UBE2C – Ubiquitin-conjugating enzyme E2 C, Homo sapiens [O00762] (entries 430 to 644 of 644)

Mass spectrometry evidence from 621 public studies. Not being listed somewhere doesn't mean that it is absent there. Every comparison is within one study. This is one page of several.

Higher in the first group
• human U1 promonocytic cells latently infected with HIV-1; DON plus prostratin vs untreated: 1.3× (n=3)
• human U251 glioblastoma cells; 10 µM ALGERNON (72 h) vs untreated: 1.6× (n=3)
• human U251 glioblastoma cells under continuous temozolomide treatment; temozolomide for 21 days vs untreated: 1.9× (n=5)
• human U-2 OS osteosarcoma cells; CPSF6 knockdown vs non-silencing control, both at 32 °C: 1.5× (n=4)
• human U-2 OS osteosarcoma cells; 32 °C vs 37 °C in CPSF6 knockdown cells: 3× (n=4)

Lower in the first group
• human 1BR3-hTERT immortalized fibroblasts; 6 Gy irradiation (48 h) vs untreated, in PBRM1 knockout cells: 7.2× (n=2)
• human A1847 ovarian cancer cells; dBET6-resistant vs parental: 2.2× (n=4)
• human A375 melanoma cells; tunicamycin vs untreated, in parental cells: quantified only in parental untreated (n=3, technical repeats)
• human A375 melanoma cells; 6-thioguanine vs untreated, in parental cells: quantified only in parental untreated (n=3, technical repeats)
• human A375 melanoma cells; vemurafenib (24 h) vs untreated: 4.3× (n=3)
• human A375 melanoma cells; riboflavin-deficient vs 1 µM riboflavin medium, 144 h: 2.2× (n=5)
• human A431 epidermoid carcinoma cells; gefitinib (24 h) vs untreated, both with control siRNA: 1.5× (n=3)
• human A431 epidermoid carcinoma cells; gefitinib (48 h) vs untreated, both with control siRNA: 2.3× (n=3)
• human A431 epidermoid carcinoma cells; gefitinib (48 h) vs untreated, both with BCL6 siRNA: 1.5× (n=3)
• human A549 cells; PR8 virus with NS1 F103/M106 infection vs mock: 4.5× (n=6)
• human A549 lung adenocarcinoma cells; bleomycin (60 ug/mL, 72 h) vs DMSO control: 2.1× (n=5)
• human A549 lung epithelial cells; A. baumannii outer membrane vesicles (100 μg/ml, 3 h) vs PBS: 1.9× (n=5)
• human A549 lung adenocarcinoma cells; dexamethasone (1 µM, 48 h) vs untreated: 3.7× (n=4)
• human A549 lung carcinoma cells; cisplatin vs dimethylformamide vehicle: 1.8× (n=5)
• human A549-ACE2 cells; SARS-CoV-2 infection (24 h) vs mock: 1.6× (n=4)
• human A549-ACE2 cells; tubercidin vs DMSO, SARS-CoV infected: 6.3× (n=4)
• human A549-ACE2 cells; tubercidin vs DMSO, SARS-CoV-2 infected: 7× (n=4)
• human A673 Ewing sarcoma cells with doxycycline-inducible EWSR1-FLI1 shRNA; doxycycline-induced EWSR1-FLI1 knockdown vs untreated: 1.9× (n=3)
• human BE(2)-C MYCN-amplified neuroblastoma cells; MitoQ vs untreated: 2.4× (n=3)
• human BT474 breast cancer cells; 20 µM E2 vs untreated: 4.4× (n=4)
• human Caco-2 cells; TNFa-mix vs untreated: 1.8× (n=6)
• human CD4+ T cells infected in vitro with wild-type HIV-1; tazemetostat vs DMSO, wild-type HIV-1 infection: 2.6× (n=6)
• human cerebral organoids derived from stem cells; day 25 vs day 0 of differentiation: 1.3× (n=4)
• human cerebral organoids derived from stem cells; day 43 vs day 0 of differentiation: 1.3× (n=4)
• human cerebral organoids derived from stem cells; day 70 vs day 0 of differentiation: 1.9× (n=4)
• human cerebral organoids derived from stem cells; day 120 vs day 0 of differentiation: 2.4× (n=4)
• human CHLA-10 Ewing sarcoma cells with doxycycline-inducible EWSR1-FLI1 shRNA; doxycycline-induced EWSR1-FLI1 knockdown vs untreated: 2.4× (n=3)
• human CHLA-25 Ewing sarcoma cells with doxycycline-inducible EWSR1-ERG shRNA; doxycycline-induced EWSR1-ERG knockdown vs untreated: 2× (n=3)
• primary human intrahepatic cholangiocytes grown in culture; 1 µM Compound X (18 h) vs DMSO vehicle: 1.7× (n=3)
• primary human intrahepatic cholangiocytes grown in culture; 3 µM Compound X (18 h) vs DMSO vehicle: 2.3× (n=3)
• colon tissue from colorectal cancer patients; colorectal cancer tumor vs adjacent normal tissue: 2× (n=45)
• 10-week cortical organoids differentiated from human induced pluripotent stem cells vs human induced pluripotent stem cells (UCLiOO017-A-1 line); cortical organoids (IDMA medium) vs undifferentiated iPSCs: quantified only in iPSC (n=3)
• cultured human cancer cells carrying mutant p53 R273H; p53 and p62 double knockdown vs control shRNA: 1.7× (n=2)
• human neural stem cells differentiated in culture for 14 days vs human neural stem cells in culture; 14 days of differentiation (PBS) vs undifferentiated: 2× (n=3)
• human DLD-1 colorectal cancer cells; WEHI-092 (10 µM, 6 h) vs DMSO: 1.6× (n=5)
• human DLD-1 colorectal adenocarcinoma cells; WEHI-092 (6 h) vs DMSO: 1.6× (n=5)
• human DU145 prostate cancer cells; GC7 vs untreated: 2× (n=3)
• embryoid bodies differentiated from human H9 embryonic stem cells vs human H9 embryonic stem cells; embryoid body differentiation vs undifferentiated stem cells: 1.4× (n=3)
• embryoid bodies differentiated from human HS980 embryonic stem cells vs human HS980 embryonic stem cells; embryoid body differentiation vs undifferentiated stem cells: 1.8× (n=3)
• FACS-sorted erythroid cells from in vitro differentiation of human CD34+ hematopoietic stem and progenitor cells; orthochromatic stage vs polychromatophilic stage: 3.2× (n=4)
• human EW-3 Ewing sarcoma cells with doxycycline-inducible EWSR1-ERG shRNA; doxycycline-induced EWSR1-ERG knockdown vs untreated: 2.4× (n=3)
• patient-derived GNS166 glioma stem cells cultured as adherent neural stem cell cultures; 5 µM FRB44 vs untreated: 6.3× (n=4)
• patient-derived GNS166 glioma stem cells cultured as adherent neural stem cell cultures; 5 µM FRB56 vs untreated: quantified only in Control (n=4)
• human GSC456 glioblastoma stem cells; YRDC knockdown vs control knockdown, both in high threonine medium: 2.2× (n=4)
• human HCC827 lung adenocarcinoma cells; gefitinib-resistant HCC827/GR vs parental HCC827: 5.1× (n=3)
• human HCCLM3 hepatocellular carcinoma cells; TGFB1 (10 ng/mL, 48 h) vs untreated: 2.4× (n=3)
• human HCT116 colorectal cancer cells; miR-195-5p mimic vs negative control mimic: 1.6× (n=3)
• human HCT116 colorectal cancer cells; miR-497-5p mimic vs negative control mimic: 2.3× (n=3)
• human HEK293 cells; BI03058451 (1 µM, 24 h) vs DMSO: 5.6× (n=3)
• human HEK293 cells; cycloheximide (100 µg/ml, 24 h) vs DMSO: 4.4× (n=3)
• human HEK293 cells; CC-885 (1 µM, 24 h) vs DMSO: 4.3× (n=3)
• human HEK293 wild-type cells; hypoxia (1% O2, 1 week) vs normoxia (21% O2): 2.3× (n=3)
• human HEK293T cells; chronic heat stress 39 °C for 1 day vs 37 °C, Hsp90β knockout: 1.5× (n=3)
• human HEK293T cells; DMAC1 knockout vs wild type: 2× (n=3)
• human HEK293T cells; NDUFB10 knockout vs wild type: 1.5× (n=3)
• human HEK293T cells; ATP5PD knockout vs wild type: 2.3× (n=3)
• human HEK293T cells; cysteine-free medium vs complete medium (24 h): 1.5× (n=4)
• human HepG2 hepatoma cells; acetaminophen plus interleukin-6 vs interleukin-6 alone: 1.8× (n=3)
• human HepG2 hepatoma cells; diclofenac plus interleukin-6 vs interleukin-6 alone: 2.2× (n=3)
• human HepG2 hepatoma cells; acetaminophen vs DMSO vehicle: 2.4× (n=3)
• human HepG2 hepatoma cells; diclofenac vs DMSO vehicle: 2.2× (n=3)
• human HepG2 cells; simvastatin (25 µM, 48 h) vs vehicle control: quantified only in control (n=3, technical repeats)
• human HFFF-TERT fibroblasts; vaccinia virus 18 h vs 18 h mock: 2× (n=3)
• human HFFF-TERT telomerase-immortalised foreskin fibroblasts; MVA infection (18 h) vs mock-infected: 2.3× (n=2)
• human HFFF-TERT telomerase-immortalised foreskin fibroblasts; MVA infection with cytosine arabinoside (18 h) vs mock-infected: 2.9× (n=2)
• immortalized human gingival keratinocyte HGEK-16 cells; HK83 Δhcp vs wild-type HK83, both with A. actinomycetemcomitans JP2: 2× (n=6)
• human HMC3 microglial cells; narciclasine (24 h) vs DMSO: 1.9× (n=3)
• human HMC3 microglial cells; Torin2 (24 h) vs DMSO: 1.9× (n=3)
• secreted proteins in serum-free conditioned medium of human HS-5 bone marrow stromal cells; LYN knockout vs wild type: quantified only in LYN WT (n=3)
• human HT-1080 fibrosarcoma cells; miR-940 overexpression vs control pre-miR transfection: quantified only in control miR (n=4)
• human HT-1080 fibrosarcoma cells; RSL3 vs vehicle (DMSO): 1.5× (n=3)
• human HT29 colorectal cancer cells; PHD2 and GSTP1 double knockout vs control: 1.9× (n=3)
• human Huh7 hepatoma cells; 10 mM FAC with copper vs untreated: 1.6× (n=4)
• human Huh7.5 hepatoma cells transduced with lentivirus; Zika virus infection vs mock, in empty-vector control cells: quantified only in control mock (n=4)
• human HUVEC-CS endothelial cells cultured in SILAC medium; hypoxia (24 h) vs normoxia, both vehicle control: 2.9× (n=3)
• human IMR90 lung fibroblasts; replicative senescent vs proliferative cells: 1.5× (n=4)
• human IMR90 lung fibroblasts; replicative senescence vs proliferative cells: 2.5× (n=4)
• human IMR90 lung fibroblasts; replicative senescence vs proliferative: 1.7× (n=4)
• human IMR90 lung fibroblasts; replicative senescence vs proliferative, both treated with 8 uM Bortezomib for 4 h: 1.7× (n=4)
• induced hepatocytes differentiated from human iPSCs in culture vs human induced pluripotent stem cells; induced hepatocytes vs iPSCs, both control: quantified only in iPSC control (n=5)
• human hiPSC-derived Ngn2-induced neurons vs human hiPSCs; Ngn2-induced neurons (18 days) vs hiPSCs: 6.9× (n=2)
• H9 human embryonic stem cells differentiating into induced neurons by NGN2 induction; day 1 vs day 0 of neuronal differentiation: 1.5× (n=2)
• H9 human embryonic stem cells differentiating into induced neurons by NGN2 induction; day 2 vs day 0 of neuronal differentiation: 2× (n=2)
• H9 human embryonic stem cells differentiating into induced neurons by NGN2 induction; day 4 vs day 0 of neuronal differentiation: 4.2× (n=2)
• H9 human embryonic stem cells differentiating into induced neurons by NGN2 induction; day 6 vs day 0 of neuronal differentiation: 3.1× (n=2); this study has 3 more such comparisons
• human iPSC-derived NGN2-induced glial-free excitatory neurons (igNeurons) differentiated from iPSCs; 9 days of differentiation vs undifferentiated iPSCs: 8× (n=3)
• human iPSC-derived cells carrying doxycycline-inducible NGN2, cultured feeder-free; day 7 of neuronal induction vs undifferentiated iPSCs: quantified only in iPSC (n=3)
• human iPSC-derived cells carrying doxycycline-inducible NGN2, cultured feeder-free; day 14 of neuronal induction vs undifferentiated iPSCs: 14× (n=3)
• human iPSC-derived cardiomyocytes; day 60 vs day 5 of maturation, wild type: 3.2× (n=3)
• human iPSC-derived cardiomyocytes; day 60 vs day 5 of maturation, cTnC D65A mutant: 5× (n=3)
• human iPSC-derived endothelial cells vs human induced pluripotent stem cells; iPSC-derived endothelial cells (day 21) vs undifferentiated iPSCs: quantified only in iPSC (n=3)
• human KOLF2.1J iPSCs differentiated into neurons in culture; day 7 of neuronal differentiation vs undifferentiated iPSCs: quantified only in day 0 (n=5)
• human NGN3-inducible iPSC-derived neurons (NGN3m line) differentiated in culture; day 5 vs day 0 of doxycycline-induced NGN3 differentiation: 4.3× (n=3)
• human NGN3-inducible iPSC-derived neurons (NGN3m line) differentiated in culture; day 5 vs day 3 of doxycycline-induced NGN3 differentiation: 3.2× (n=3)
• human Ff-I01 iPSCs differentiated into hepatocyte-like cells in 2D culture; day 4 of differentiation vs day 0 iPSCs: 4.3× (n=2)
• human Ff-I01 iPSCs differentiated into hepatocyte-like cells in 2D culture; day 7 of differentiation vs day 0 iPSCs: 5× (n=3)
• human Ff-I01 iPSCs differentiated into hepatocyte-like cells in 2D culture; day 9 of differentiation vs day 0 iPSCs: 5× (n=3)
• human Ff-I01 iPSCs differentiated into hepatocyte-like cells in 2D culture; day 11 of differentiation vs day 0 iPSCs: 9× (n=3); this study has 3 more such comparisons
• human jejunal enteroids derived from adult stem cells; apical-out suspension culture vs Matrigel culture, both in differentiation medium for 6 days: quantified only in Matrigel enteroids (n=4)
• human JeKo-1 mantle cell lymphoma cells with CRISPR activation; CTL019 CAR-T cells (3 days) vs no CAR-T cells, non-targeting control: 1.7× (n=3)
• human K029A melanoma cells; pitavastatin (24 h) vs DMSO, in BRAF-inhibitor resistant cells: 2.7× (n=3)
• chronically BRAF-inhibitor adapted human K029A melanoma cells; pitavastatin (24 h) vs DMSO, in LacZ-expressing cells: 1.5× (n=3)
• immortalized human KM155C25 skeletal muscle satellite cells; differentiation day 1 (24 h) vs proliferating myoblasts (day -1): 4.2× (n=3)
• immortalized human KM155C25 skeletal muscle satellite cells; differentiation day 2 (48 h) vs proliferating myoblasts (day -1): 8.6× (n=3)
• immortalized human KM155C25 skeletal muscle satellite cells; differentiation day 3 (72 h) vs proliferating myoblasts (day -1): 9.4× (n=3)
• immortalized human KM155C25 skeletal muscle satellite cells; differentiation day 4 (96 h) vs proliferating myoblasts (day -1): 9.8× (n=3)
• human LNCaP prostate cancer cells vs human RWPE-1 benign prostate epithelial cells; LNCaP prostate cancer cells vs benign RWPE-1 cells, both in MEM: 1.7× (n=3)
• human LNCaP cells; compound T (48 h) vs DMSO: 16× (n=3)
• human LUHMES cells differentiated towards neurons in culture; day 15 of differentiation vs day 0, wild type: 8.5× (n=3)
• human MCF10A cells; TGF-β1 (10 days) vs untreated: 1.4× (n=2)
• human MCF-7 breast cancer cells; FGF4 (24 h) vs control: 1.8× (n=3)
• human MCF-7 breast cancer cells FACS-sorted from 3D spheroids; co-culture with neural progenitor cells vs spheroids alone: 1.3× (n=4)
• human MCF-7 cells; alpelisib (6 h) vs vehicle: 1.3× (n=3)
• human MDA-MB-231 breast cancer cells; CD44 siRNA knockdown vs control: 1.8× (n=3)
• human MDA-MB-231 breast cancer cells; NEDD4 siRNA knockdown vs control siRNA: 1.3× (n=3)
• human MDA-MB-231 breast cancer cells; palbociclib (7 days) vs DMSO, in serum-containing medium: 3.4× (n=2)
• human MDA-MB-231 breast cancer cells; palbociclib (7 days) vs DMSO, serum-free medium for the last 24 h: 2.7× (n=3)
• serum-free culture medium of human MDA-MB-231 breast cancer cells; palbociclib (7 days) vs DMSO: 2.9× (n=3)
• human MDA-MB-231 triple-negative breast cancer cells; radioresistant vs parental (radiosensitive): 1.6× (n=3)
• Mel-167 circulating melanoma tumor cell line with doxycycline-inducible CTTN shRNA; doxycycline-induced CTTN knockdown vs uninduced: 4× (n=3)
• human MM.1S multiple myeloma cells; palbociclib (24 h) vs DMSO: 3.7× (n=2)
• human MM.1S multiple myeloma cells; YKL-06-102 (24 h) vs DMSO: 2.9× (n=2)
• human MM.1S multiple myeloma cells; E14 (1 µM, 18 h) vs DMSO: 4.6× (n=4)
• human MO3.13 oligodendroglial cell line; PMA (96 h) vs untreated: 1.6× (n=3)
• human MO3.13 oligodendroglial cell line; PMA vs untreated: 2× (n=3)
• human MOLM-14 acute myeloid leukemia cells; 100 nM crenolanib vs DMSO control: 2.2× (n=3)
• human MOLM-14 acute myeloid leukemia cells; crenolanib plus HPI-1 combination vs DMSO control: 2.5× (n=3)
• human NB1 neuroblastoma cells; ALKAL2 with lorlatinib vs ALKAL2 alone, 24 h: 2.1× (n=2)
• human NCI-H1944 lung adenocarcinoma cells; IFN-γ (24 h) vs no IFN-γ, both with negative control siRNA: 1.7× (n=3)
• human NCI-H1944 lung adenocarcinoma cells; IFN-γ (48 h) vs no IFN-γ, both with negative control siRNA: 2.7× (n=3)
• human NCI-H1944 lung adenocarcinoma cells; IFN-γ (24 h) vs no IFN-γ, both with PTP4A1 siRNA: 2× (n=3)
• human NCI-H1944 lung adenocarcinoma cells; IFN-γ (48 h) vs no IFN-γ, both with PTP4A1 siRNA: 3× (n=3)
• human NCI-H660 cells; compound T (48 h) vs DMSO: 2.5× (n=3)
• human OMM2.5 uveal melanoma cells expressing Cas9 with a doxycycline-inducible CDS2 sgRNA; doxycycline-induced CDS2 knockout vs DMSO vehicle: 3.2× (n=3)
• human high-grade serous ovarian cancer cells; MEK inhibitor (72 h) vs DMSO: 2.2× (n=3)
• human PANC-1 pancreatic cancer cells; PRLX-93936 (500 nM, 10 h) vs DMSO: 2.3× (n=3)
• human PANC-1 pancreatic cancer cells; RMC-7977 (24 h) vs DMSO: 2× (n=3)
• human PANC-1 pancreatic cancer cells; RMC-7977 (168 h) vs DMSO: 2.3× (n=3)
• human pancreatic ductal adenocarcinoma cells; sotorasib (3 days) vs DMSO: 1.8× (n=3)
• human pancreatic ductal adenocarcinoma cells; sotorasib (5 days) vs DMSO: 2.5× (n=3)
• pancreatic cells differentiated in vitro from human embryonic stem cell line HUES8; day 59 duct-like organoids vs day 13 pancreatic progenitors: 2.2× (n=3)
• human PaTu-8902 pancreatic cancer cells; 5 uM brequinar (24 h) vs DMSO: 1.7× (n=3)
• human PaTu-8902 pancreatic cancer cells; 500 nM brequinar (7 days) vs DMSO: 2× (n=3)
• human PaTu-8902 pancreatic cancer cells; 5 uM brequinar (7 days) vs DMSO: 2.1× (n=3)
• human PaTu-8988T pancreatic cancer cells; 5 uM brequinar (24 h) vs DMSO: 1.5× (n=3)
• human PC3 cells; compound T (48 h) vs DMSO: 13× (n=3)
• human PC-3 prostate cancer cells; β-boswellic acid (50 µM, 48 h) vs untreated: 8× (n=3)
• human POE Ewing sarcoma cells with doxycycline-inducible EWSR1-FLI1 shRNA; doxycycline-induced EWSR1-FLI1 knockdown vs untreated: 1.8× (n=3)
• human RD-ES Ewing sarcoma cells with doxycycline-inducible EWSR1-FLI1 shRNA; doxycycline-induced EWSR1-FLI1 knockdown vs untreated: 1.5× (n=3)
• human RPE1 cells arrested in G1 with palbociclib; palbociclib 6 days vs 2 days: 1.7× (n=3)
• human SH-SY5Y neuroblastoma cells; differentiated vs undifferentiated, wild type: 1.5× (n=3)
• human SH-SY5Y neuroblastoma cells; retinoic acid in 10% FBS for 6 days vs undifferentiated: 2.1× (n=3)
• human SH-SY5Y neuroblastoma cells; retinoic acid then retinoic acid plus TPA in 10% FBS for 6 days vs undifferentiated: 3.2× (n=3)
• human SH-SY5Y neuroblastoma cells; retinoic acid then retinoic acid plus TPA in 3% FBS for 6 days vs undifferentiated: 1.8× (n=3)
• human SH-SY5Y neuroblastoma cells; differentiation for 10 days vs undifferentiated, wild type: quantified only in WT undifferentiated (n=3)
• human SKBR3 cells; cysteine-free medium vs complete medium (24 h): 1.7× (n=4)
• human SKBR3 cells; 10-fold excess cysteine vs complete medium (24 h): 1.9× (n=3)
• human SK-ES-1 Ewing sarcoma cells with doxycycline-inducible EWSR1-FLI1 shRNA; doxycycline-induced EWSR1-FLI1 knockdown vs untreated: 2.6× (n=3)
• human SNU-C5 colorectal cancer cells; EPEC-1 infection (2 h) vs uninfected: 1.3× (n=2)
• human pluripotent stem cells differentiating into cerebral organoids; 8 days vs 0 min of differentiation: 1.4× (n=4)
• human SU-DHL-6 diffuse large B cell lymphoma cells; DOT1L inhibitor plus EZH2 inhibitor vs DMSO: 1.7× (n=4)
• human SW1222 colorectal cancer cells; acidic pH 6.4 vs pH 7.4, both in hypoxia: 2.1× (n=3)
• human SW480 colorectal cancer cells; miR-497-5p mimic vs negative control mimic: 2.1× (n=3)
• human SW620 colorectal adenocarcinoma cells vs human SW480 colorectal adenocarcinoma cells; SW620 vs SW480 cells: 2.4× (n=3)
• human SW620 colorectal adenocarcinoma cells; Pladienolide B (1.5 nM, 48 h) vs untreated: 1.5× (n=3)
• intact dorsal forebrain-enriched telencephalic organoids grown from human H9 embryonic stem cells; day 60 vs day 40: 1.5× (n=3)
• intact dorsal forebrain-enriched telencephalic organoids grown from human H9 embryonic stem cells; day 90 vs day 60: 1.5× (n=3)
• undifferentiated human THP-1 monocytic cells; 20 nm ammonium gold nanoparticles (15 µg/mL, 24 h) vs untreated: 1.8× (n=3)
• human THP-1 cells; Semliki Forest virus infection vs mock: 1.9× (n=4)
• culture supernatant of human THP-1 cells; TNF plus cycloheximide (24 h) vs before treatment: 2× (n=4)
• PMA-differentiated human THP-1 macrophages vs human THP-1 cells; PMA-differentiated M0 macrophages vs undifferentiated THP-1 monocytes: quantified only in THP-1 monocytes (n=3)
• human naive pluripotent stem cells differentiated in 2D culture toward trophectoderm; 2% DMSO vs N2B27 medium without DMSO: 2.1×
• human U2OS osteosarcoma cells; Nutlin-3a (24 h) vs DMSO, in parental cells: 5.9× (n=10)
• human U2OS osteosarcoma cells; Nutlin-3a (24 h) vs DMSO, in RFX7 knock-out cells: 11× (n=10)
• human U-2 OS osteosarcoma cells; CPSF6 knockdown vs non-silencing control, both at 37 °C: 1.6× (n=4)
• human U-2 OS osteosarcoma cells; CPSF6 knockdown vs non-silencing control, both at 39 °C: 1.7× (n=4)
• human VL-17A cells (HepG2 derivative overexpressing alcohol dehydrogenase and CYP2E1); 100 mM ethanol for 48 h vs untreated: 2.1× (n=5)
• human WaGa Merkel cell carcinoma cells; TA shRNA knockdown vs no knockdown, both with doxycycline for 9 days: quantified only in control (n=3)
• human WERI-RB1 retinoblastoma cells; etoposide-resistant WERI-ETOR vs parental WERI-RB1: 2.7× (n=5)

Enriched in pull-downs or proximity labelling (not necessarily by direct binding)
• affinity enrichments from human HEK293 cell extracts; ubiquitin bait vs empty beads: 62× (n=3)
• affinity enrichments from human HEK293 cell extracts; pS65-ubiquitin bait vs empty beads: 69× (n=3)
• affinity enrichments from human HEK293 cell extracts; non-hydrolyzable pS65-ubiquitin bait vs empty beads: 77× (n=3)
• antibody-guided proximity-labeling pull-downs from human HEK293T cells; anti-TOMM20 antibody vs control IgG: 4.9× (n=3)
• streptavidin pull-downs of biotinylated proteins from human HEK293T cells; APEX2-HspB2 with equimolar HspB3 vs APEX2-NLS control: 3.8× (n=2)
• streptavidin pull-downs of biotinylated proteins from human HEK293T cells expressing BioID-Myc constructs; BioID-Myc-EYA4 pull-down vs BioID-Myc alone: 2.7× (n=4)
• anti-Flag pull-downs from human HEK293T cells; Flag-p62 pull-down vs empty vector pull-down: quantified only in Flag-p62 (n=3)
• Ni-NTA pull-downs of RNF4-TULIP2 constructs from human U2OS cells; RNF4-TULIP2 pull-down vs RNF4-TULIP2-ΔGG pull-down: quantified only in RNF4-TULIP2 (n=2)
• anti-GFP pull-downs from the chromatin-enriched fraction of human U2OS cells expressing GFP-tagged proteins; GFP-CSB pull-down vs GFP-NLS alone: 2.3× (n=3)

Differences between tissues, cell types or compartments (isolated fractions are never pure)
• Homo sapiens; embryonal carcinoma cells vs foreskin fibroblasts: quantified only in EC cells (n=3)
• Homo sapiens; cancer-associated fibroblasts vs cancer cell lines: 5.2× lower (n=3)
• Homo sapiens cultured cells; nucleus vs cytoplasm in mock-infected cells: 18× lower (n=4)
• Homo sapiens; embryonic stem cells vs foreskin fibroblasts: quantified only in hESCs (n=3)
• Homo sapiens; fibroblasts vs iPSCs: 2.5× lower (n=3)
• Homo sapiens; foreskin fibroblasts vs H9 embryonic stem cells: 1.9× lower (n=3)
• Homo sapiens; foreskin fibroblasts vs HS980 embryonic stem cells: 2× lower (n=3)
• Homo sapiens; immortalized HCMEC/D3 cells vs primary HBMVEC: 2.5× higher (n=3)
• Homo sapiens; HCT116 vs HCT15 cells, both with BSA vehicle: 1.7× higher (n=6)
• human HEK293T cells expressing cleavable epitope-tagged REEP5; microsomes vs cell lysate: 1.5× lower (n=3)
• Homo sapiens; HepG2 cells vs PH5CH hepatocytes: 4.9× lower (n=3)
• Homo sapiens; Huh-7 Lunet hepatoma cells vs HEK293 cells: 1.7× lower (n=4)
• Homo sapiens; hiPS cells vs HEK293 cells, both carrying inducible KRAB-dCas9: 1.7× higher (n=3)
• Homo sapiens; KURAMOCHI vs OVSAHO cells: 1.9× lower (n=6)
• extracellular vesicles from human MDA-MB-231 breast cancer cells; MoVes vs small EVs: 1.6× higher (n=3)
• human neural stem cells; nucleus vs whole cell input: 3.6× lower (n=4)
• human neural stem cells; nucleus vs cytosol: 4.3× lower (n=4)
• Homo sapiens; hSYN1::dTomato+ neurons vs SOX2::EGFP+ progenitors at day 40: 2.3× lower (n=3)
• Homo sapiens; hSYN1::dTomato+ neurons vs SOX2::EGFP+ progenitors at day 60: 4.5× lower (n=3)
• Homo sapiens; hSYN1::dTomato+ neurons vs SOX2::EGFP+ progenitors at day 90: 3.8× lower (n=3)
• Homo sapiens; hSYN1::dTomato+ neurons vs SOX2::EGFP+ progenitors at day 120: 4× lower (n=3)
• Homo sapiens; RKO cells vs iPSCs: 1.6× lower (n=3)